## Asparagylleucine

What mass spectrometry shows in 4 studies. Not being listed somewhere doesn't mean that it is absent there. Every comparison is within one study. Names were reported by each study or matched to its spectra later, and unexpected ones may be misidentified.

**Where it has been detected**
- blood plasma (Homo sapiens): 1 study
- liver (Homo sapiens): 1 study
- red blood cells (Homo sapiens): 1 study
- fruit (Phoenix dactylifera): 1 study